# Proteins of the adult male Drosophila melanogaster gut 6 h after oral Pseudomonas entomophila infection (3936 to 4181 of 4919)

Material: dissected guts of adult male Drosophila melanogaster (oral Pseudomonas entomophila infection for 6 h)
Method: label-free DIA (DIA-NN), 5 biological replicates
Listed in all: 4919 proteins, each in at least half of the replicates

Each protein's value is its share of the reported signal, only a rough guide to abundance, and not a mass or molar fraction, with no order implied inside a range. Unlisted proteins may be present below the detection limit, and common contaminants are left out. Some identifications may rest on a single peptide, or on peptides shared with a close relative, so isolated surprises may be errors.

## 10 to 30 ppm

| Gene | Protein name | Organism |
| --- | --- | --- |
| ACAT | O-acyltransferase | Drosophila melanogaster |
| Acbp8 | LD35087p | Drosophila melanogaster |
| acs | Proton-coupled amino acid transporter-like protein acs | Drosophila melanogaster |
| ADD1 | ADD domain-containing protein 1, isoform A | Drosophila melanogaster |
| AdipoR | Adiponectin receptor protein | Drosophila melanogaster |
| anon-AE003501.1 | Uncharacterized protein, isoform B | Drosophila melanogaster |
| anon-WO0118547.410 | 60S ribosome subunit biogenesis protein NIP7 homolog | Drosophila melanogaster |
| anon-WO0140519.232 | Uncharacterized protein, isoform A | Drosophila melanogaster |
| ari-1 | E3 ubiquitin-protein ligase ariadne-1 | Drosophila melanogaster |
| aroC | Chorismate synthase | Pseudomonas entomophila |
| Art8 | Arginine methyltransferase 8 | Drosophila melanogaster |
| astB | N-succinylarginine dihydrolase | Pseudomonas entomophila |
| Atat | Alpha-tubulin N-acetyltransferase 1 | Drosophila melanogaster |
| Ate1 | Arginyl-tRNA--protein transferase 1 | Drosophila melanogaster |
| Atu | Another transcription unit protein | Drosophila melanogaster |
| axed | Axundead, isoform F | Drosophila melanogaster |
| Bbd | Uncharacterized protein, isoform A | Drosophila melanogaster |
| BcDNA:LP01183 | CG8661 protein | Drosophila melanogaster |
| BCL7-like | BCL7-like | Drosophila melanogaster |
| Bka | Bekka | Drosophila melanogaster |
| blanks | Blanks | Drosophila melanogaster |
| bys | Bystin | Drosophila melanogaster |
| CAH7 | Carbonic anhydrase | Drosophila melanogaster |
| cbc | Protein CLP1 homolog | Drosophila melanogaster |
| Ccdc58 | Protein MIX23 | Drosophila melanogaster |
| Cdk7 | Cyclin-dependent kinase 7 | Drosophila melanogaster |
| Cerk | Ceramide kinase, isoform A | Drosophila melanogaster |
| CG10057 | LD36051p | Drosophila melanogaster |
| CG11846 | Guanylate cyclase | Drosophila melanogaster |
| CG12056 | Neuferricin homolog | Drosophila melanogaster |
| CG15447 | LD23009p | Drosophila melanogaster |
| CG1785 | Ribosome biogenesis protein NOP53 | Drosophila melanogaster |
| CG1846 | Phosphatidylinositol-3,4-bisphosphate 4-phosphatase | Drosophila melanogaster |
| CG2909 | ADP-ribosylarginine hydrolase CG2909 | Drosophila melanogaster |
| CG31460 | Protein KRTCAP2 homolog | Drosophila melanogaster |
| CG3149 | Man(5)GlcNAc(2)-PP-dolichol translocation protein RFT1 | Drosophila melanogaster |
| CG3224 | Zinc finger protein 593 homolog | Drosophila melanogaster |
| CG32281 | tRNA (guanine(37)-N(1))-methyltransferase | Drosophila melanogaster |
| CG3434 | Queuine tRNA-ribosyltransferase accessory subunit 2 | Drosophila melanogaster |
| CG3558 | FHIP family protein CG3558 | Drosophila melanogaster |
| cg4266 | Insulator su(Hw) mRNA adaptor, isoform B | Drosophila melanogaster |
| CG4456 | Rhodanese domain-containing protein CG4456 | Drosophila melanogaster |
| CG5521 | Probable Rho GTPase-activating protein CG5521 | Drosophila melanogaster |
| CG8054 | GH23453p | Drosophila melanogaster |
| CG9416-PA | FXNA-like protease | Drosophila melanogaster |
| Chd1 | Chromodomain-helicase-DNA-binding protein 1 | Drosophila melanogaster |
| Chpf | Hexosyltransferase | Drosophila melanogaster |
| Cht8 | Chitinase 8 | Drosophila melanogaster |
| cmb | Combover, isoform A | Drosophila melanogaster |
| Cpsf160 | Cleavage and polyadenylation specificity factor subunit 1 | Drosophila melanogaster |
| Cpsf73 | Cleavage and polyadenylation specificity factor 73 | Drosophila melanogaster |
| Cyp40 | Cyclophilin 40, isoform A | Drosophila melanogaster |
| cysD | Sulfate adenylyltransferase subunit 2 | Pseudomonas entomophila |
| defl | Integrator complex subunit 7 | Drosophila melanogaster |
| Df31 | Anon1A4 | Drosophila melanogaster |
| dgt1 | KAT8 regulatory NSL complex subunit 2 | Drosophila melanogaster |
| dind | Diamond | Drosophila melanogaster |
| Dmel\CG10898 | LD28119p | Drosophila melanogaster |
| Dmel\CG11241 | Alanine--glyoxylate aminotransferase 2, mitochondrial | Drosophila melanogaster |
| Dmel\CG12795 | LD41381p | Drosophila melanogaster |
| Dmel\CG13185 | Midasin | Drosophila melanogaster |
| Dmel\CG13390 | Mitochondrial ribosome-associated GTPase 2 | Drosophila melanogaster |
| Dmel\CG1344 | Uncharacterized protein, isoform A | Drosophila melanogaster |
| Dmel\CG13667 | NADPH-dependent diflavin oxidoreductase 1 | Drosophila melanogaster |
| Dmel\CG15170 | Uncharacterized protein, isoform A | Drosophila melanogaster |
| Dmel\CG15877 | IP09724p | Drosophila melanogaster |
| Dmel\CG16953 | GH12359p | Drosophila melanogaster |
| Dmel\CG17475 | Uncharacterized protein, isoform A | Drosophila melanogaster |
| Dmel\CG17999 | GH16244p | Drosophila melanogaster |
| Dmel\CG18662 | Sex-regulated protein janus-B | Drosophila melanogaster |
| Dmel\CG1888 | RE61424p | Drosophila melanogaster |
| Dmel\CG1943 | Microtubule-associated protein Jupiter | Drosophila melanogaster |
| Dmel\CG1951 | LD39455p | Drosophila melanogaster |
| Dmel\CG2003 | Putative inorganic phosphate cotransporter | Drosophila melanogaster |
| Dmel\CG30094 | RE31204p | Drosophila melanogaster |
| Dmel\CG3163 | LD24355p | Drosophila melanogaster |
| Dmel\CG31635 | Uncharacterized protein, isoform C | Drosophila melanogaster |
| Dmel\CG32278 | GH26392p | Drosophila melanogaster |
| Dmel\CG3342 | GH18625p | Drosophila melanogaster |
| Dmel\CG34132 | Mitochondrial import inner membrane translocase subunit | Drosophila melanogaster |
| Dmel\CG3520 | FI21439p1 | Drosophila melanogaster |
| Dmel\CG3652 | Protein YIPF | Drosophila melanogaster |
| Dmel\CG3999 | Glycine cleavage system P protein | Drosophila melanogaster |
| Dmel\CG4053 | Peptidase S1 domain-containing protein | Drosophila melanogaster |
| Dmel\CG43691 | Uncharacterized protein, isoform C | Drosophila melanogaster |
| Dmel\CG5191 | IP13792p | Drosophila melanogaster |
| Dmel\CG5323 | GEO08987p1 | Drosophila melanogaster |
| Dmel\CG5783 | GH05617p | Drosophila melanogaster |
| Dmel\CG6191 | Uncharacterized protein, isoform C | Drosophila melanogaster |
| Dmel\CG6310 | AT03632p | Drosophila melanogaster |
| Dmel\CG6569 | RE30121p | Drosophila melanogaster |
| Dmel\CG6972 | Uncharacterized protein, isoform B | Drosophila melanogaster |
| Dmel\CG7255 | Uncharacterized protein, isoform F | Drosophila melanogaster |
| Dmel\CG7289 | LD12115p | Drosophila melanogaster |
| Dmel\CG7488 | GTPase Era, mitochondrial | Drosophila melanogaster |
| Dmel\CG7519 | RE39629p | Drosophila melanogaster |
| Dmel\CG7728 | LD38375p | Drosophila melanogaster |
| Dmel\CG7881 | Putative inorganic phosphate cotransporter | Drosophila melanogaster |
| Dmel\CG7889 | FI07229p | Drosophila melanogaster |
| Dmel\CG8028 | Uncharacterized protein, isoform C | Drosophila melanogaster |
| Dmel\CG8032 | LD37279p | Drosophila melanogaster |
| Dmel\CG8441 | LD38910p | Drosophila melanogaster |
| Dmel\CG8837 | IP12678p | Drosophila melanogaster |
| Dmel\CG9135 | CG9135 protein | Drosophila melanogaster |
| Dmel\CG9344 | U6 snRNA-associated Sm-like protein LSm6 | Drosophila melanogaster |
| Dmel\CG9394 | Glycerophosphocholine phosphodiesterase | Drosophila melanogaster |
| Dmel\CG9664 | Uncharacterized protein, isoform A | Drosophila melanogaster |
| dnaA | Chromosomal replication initiator protein DnaA | Pseudomonas entomophila |
| dokb | RH45712p | Drosophila melanogaster |
| dome | Cytokine receptor | Drosophila melanogaster |
| dpa | DNA replication licensing factor MCM4 | Drosophila melanogaster |
| Dtd | D-aminoacyl-tRNA deacylase | Drosophila melanogaster |
| EG:103E12.2 | GH18858p | Drosophila melanogaster |
| EG:8D8.4 | EG:8D8.4 protein | Drosophila melanogaster |
| emei | Emei | Drosophila melanogaster |
| fabZ | 3-hydroxyacyl-[acyl-carrier-protein] dehydratase FabZ | Pseudomonas entomophila |
| Fen1 | Flap endonuclease 1 | Drosophila melanogaster |
| Fip1 | Pre-mRNA 3'-end-processing factor FIP1 | Drosophila melanogaster |
| fry | Protein furry | Drosophila melanogaster |
| Gcat | 2-amino-3-ketobutyrate coenzyme A ligase, mitochondrial | Drosophila melanogaster |
| gro | Protein groucho | Drosophila melanogaster |
| GstD3 | Inactive glutathione S-transferase D3 | Drosophila melanogaster |
| hemL | Glutamate-1-semialdehyde 2,1-aminomutase | Pseudomonas entomophila |
| hldE | Bifunctional protein HldE | Pseudomonas entomophila |
| hrg | Polynucleotide adenylyltransferase | Drosophila melanogaster |
| i207 | FI20216p1 | Drosophila melanogaster |
| Iml1 | GATOR complex protein Iml1 | Drosophila melanogaster |
| IntS6 | Integrator complex subunit 6 | Drosophila melanogaster |
| Jon25Bii | Jonah 25Bii, isoform A | Drosophila melanogaster |
| kdsA | 2-dehydro-3-deoxyphosphooctonate aldolase | Pseudomonas entomophila |
| kek5 | Kekkon 5, isoform A | Drosophila melanogaster |
| kis | Kismet, isoform C | Drosophila melanogaster |
| l(1)G0469 | Lethal (1) G0469, isoform C | Drosophila melanogaster |
| l(2)09851 | Lethal (2) 09851, isoform A | Drosophila melanogaster |
| l(2)10685 | NOL1/NOP2/Sun domain family member 4 | Drosophila melanogaster |
| l(3)neo7 | U6 snRNA-associated Sm-like protein LSm8 | Drosophila melanogaster |
| Lac | Lachesin | Drosophila melanogaster |
| lectin-29Ca | Lectin-29Ca | Drosophila melanogaster |
| Liprin-alpha | Liprin-alpha, isoform E | Drosophila melanogaster |
| Lk6 | non-specific serine/threonine protein kinase | Drosophila melanogaster |
| LSm1 | U6 snRNA-associated Sm-like protein LSm1 | Drosophila melanogaster |
| Lsp1beta/Lsp1gamma | Larval serum protein 1 beta chain | Drosophila melanogaster |
| Lst8 | Protein LST8 homolog | Drosophila melanogaster |
| Mal-B1 | Alpha-glucosidase | Drosophila melanogaster |
| MAP1B | Methionine aminopeptidase | Drosophila melanogaster |
| MBD-R2 | Protein MBD-R2 | Drosophila melanogaster |
| Mcm3 | DNA replication licensing factor Mcm3 | Drosophila melanogaster |
| Mcm7 | DNA replication licensing factor Mcm7 | Drosophila melanogaster |
| Mcr | LD23292p | Drosophila melanogaster |
| mdcds_8484 | Serine/threonine-protein kinase 11-interacting protein | Drosophila melanogaster |
| mdy | O-acyltransferase | Drosophila melanogaster |
| mEFTu2 | Elongation factor Tu, mitochondrial | Drosophila melanogaster |
| MESR3 | Misexpression suppressor of ras 3, isoform B | Drosophila melanogaster |
| Miga | Mitoguardin | Drosophila melanogaster |
| MP1 | Melanization protease 1 | Drosophila melanogaster |
| mRF1 | LD18447p | Drosophila melanogaster |
| mRpS4 | U3 small nucleolar ribonucleoprotein protein IMP3 | Drosophila melanogaster |
| Mvk | Mevalonate kinase | Drosophila melanogaster |
| Mvl | Protein Malvolio | Drosophila melanogaster |
| Naa30A | N-alpha-acetyltransferase 30A | Drosophila melanogaster |
| Naa60 | N-alpha-acetyltransferase 60 | Drosophila melanogaster |
| NAAT1 | Sodium-dependent nutrient amino acid transporter 1 | Drosophila melanogaster |
| Naus | CTTNBP2 N-terminal-like protein | Drosophila melanogaster |
| Ndc1 | Nucleoporin Ndc1 | Drosophila melanogaster |
| nemy | No extended memory, isoform A | Drosophila melanogaster |
| nero | Deoxyhypusine hydroxylase | Drosophila melanogaster |
| Nup188 | Nucleoporin Nup188 | Drosophila melanogaster |
| Nup43 | Nucleoporin 43kD | Drosophila melanogaster |
| Obp44a | Odorant-binding protein 44a, isoform A | Drosophila melanogaster |
| or | Adaptor protein complex AP-3 small chain sigma3 | Drosophila melanogaster |
| p8 | RH17958p | Drosophila melanogaster |
| Patj | Patj homolog | Drosophila melanogaster |
| PCNA | Proliferating cell nuclear antigen | Drosophila melanogaster |
| Pdh | Fat body protein 2 | Drosophila melanogaster |
| Pdk1 | 3-phosphoinositide-dependent protein kinase 1 | Drosophila melanogaster |
| Pef | GH27120p | Drosophila melanogaster |
| Pex12 | Peroxisome assembly protein 12 | Drosophila melanogaster |
| Pgcl | FI01813p | Drosophila melanogaster |
| PGS1 | CDP-diacylglycerol--glycerol-3-phosphate 3-phosphatidyltransferase | Drosophila melanogaster |
| Phm | Peptidylglycine alpha-hydroxylating monooxygenase | Drosophila melanogaster |
| Pngl | Peptide-N(4)-(N-acetyl-beta-glucosaminyl)asparagine amidase | Drosophila melanogaster |
| Polr2D | DNA-directed RNA polymerase II subunit Rpb4 | Drosophila melanogaster |
| Polr2G | DNA-directed RNA polymerase II subunit RPB7 | Drosophila melanogaster |
| Polr2H | DNA-directed RNA polymerases I, II, and III subunit RPABC3 | Drosophila melanogaster |
| ppl | Glycine cleavage system H protein, mitochondrial | Drosophila melanogaster |
| prod | Regulatory protein zeste | Drosophila melanogaster |
| pths | ATP-dependent RNA helicase DDX47 | Drosophila melanogaster |
| Pus10 | Putative tRNA pseudouridine synthase Pus10 | Drosophila melanogaster |
| qkr58E-3 | QKR58E-3 | Drosophila melanogaster |
| Qsox2 | Sulfhydryl oxidase | Drosophila melanogaster |
| Rab3-GAP | Rab3 GTPase-activating protein non-catalytic subunit | Drosophila melanogaster |
| RabGGTb | Geranylgeranyl transferase type-2 subunit beta | Drosophila melanogaster |
| RAF2 | LD37257p | Drosophila melanogaster |
| Rbf | Retinoblastoma family protein | Drosophila melanogaster |
| Reps | GH06923p | Drosophila melanogaster |
| Rgk3 | Rad, Gem/Kir family member 3, isoform E | Drosophila melanogaster |
| RhoGAP19D | Rho GTPase activating protein at 19D, isoform D | Drosophila melanogaster |
| rogdi | Protein rogdi | Drosophila melanogaster |
| RpS19b | Small ribosomal subunit protein eS19B | Drosophila melanogaster |
| Rrp1 | Recombination repair protein 1 | Drosophila melanogaster |
| Rrp6 | Exosome complex component 10 homolog | Drosophila melanogaster |
| RtGEF | Rho-type guanine nucleotide exchange factor, isoform F | Drosophila melanogaster |
| SA1 | LD34181p | Drosophila melanogaster |
| SecS | O-phosphoseryl-tRNA(Sec) selenium transferase | Drosophila melanogaster |
| selA | L-seryl-tRNA(Sec) selenium transferase | Pseudomonas entomophila |
| SelR | Methionine-R-sulfoxide reductase B1 | Drosophila melanogaster |
| Sema5c | Semaphorin 5c | Drosophila melanogaster |
| Sgip1 | AT02057p | Drosophila melanogaster |
| Slu7 | Pre-mRNA-splicing factor Slu7 | Drosophila melanogaster |
| smpB | SsrA-binding protein | Pseudomonas entomophila |
| sn | Protein singed | Drosophila melanogaster |
| Spf30 | Survival of motor neuron-related-splicing factor 30 | Drosophila melanogaster |
| Spn42Dd | Serine protease inhibitor 42Dd | Drosophila melanogaster |
| Spn88Ea | Serine protease inhibitor 88Ea | Drosophila melanogaster |
| ste24c | CAAX prenyl protease | Drosophila melanogaster |
| Taf1 | Transcription initiation factor TFIID subunit 1 | Drosophila melanogaster |
| Taf9 | Transcription initiation factor TFIID subunit 9 | Drosophila melanogaster |
| Tango4 | Pleiotropic regulator 1 | Drosophila melanogaster |
| TBPH | TAR DNA-binding protein 43 | Drosophila melanogaster |
| TfIIFbeta | General transcription factor IIF subunit 2 | Drosophila melanogaster |
| tmk | Thymidylate kinase | Pseudomonas entomophila |
| Uba3 | Nedd8-activating enzyme E1 catalytic subunit | Drosophila melanogaster |
| UBL3 | LD03728p | Drosophila melanogaster |
| Ugt36E1 | UDP-glucuronosyltransferase | Drosophila melanogaster |
| upp | Uracil phosphoribosyltransferase | Pseudomonas entomophila |
| Usp1 | BcDNA.LD22910 | Drosophila melanogaster |
| Usp8 | Ubiquitin carboxyl-terminal hydrolase | Drosophila melanogaster |
| Vps8 | Vacuolar protein sorting-associated protein 8 homolog | Drosophila melanogaster |
| Vta1 | Vacuolar protein sorting-associated protein VTA1 homolog | Drosophila melanogaster |
| Wdr82 | WD repeat-containing protein 82 | Drosophila melanogaster |
| Wwox | WW domain-containing oxidoreductase | Drosophila melanogaster |
| Ype | Protein yippee | Drosophila melanogaster |
| Zdhhc8 | Palmitoyltransferase ZDHHC8 | Drosophila melanogaster |

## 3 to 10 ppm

| Gene | Protein name | Organism |
| --- | --- | --- |
| Atg7 | Ubiquitin-like modifier-activating enzyme ATG7 | Drosophila melanogaster |
| CG30010 | UPF0598 protein CG30010 | Drosophila melanogaster |
| CG8611 | Probable ATP-dependent RNA helicase CG8611 | Drosophila melanogaster |
| Cog1 | Conserved oligomeric Golgi complex subunit 1 | Drosophila melanogaster |
| Dmel\CG16989 | HEAT repeat-containing protein 6 | Drosophila melanogaster |
| Dmel\CG2972 | RNA-binding protein NOB1 | Drosophila melanogaster |
| dRNF34 | Uncharacterized protein, isoform A | Drosophila melanogaster |
| Epac | Exchange protein directly activated by cAMP, isoform E | Drosophila melanogaster |
| IntS3 | Integrator complex subunit 3 | Drosophila melanogaster |
| MBD-like | Methyl-CpG binding domain protein-like, isoform C | Drosophila melanogaster |
| Msr-110 | Msr-110, isoform C | Drosophila melanogaster |
| nAChRalpha6 | Nicotinic acetylcholine receptor alpha6, isoform E | Drosophila melanogaster |
| xpt | Xanthine phosphoribosyltransferase | Pseudomonas entomophila |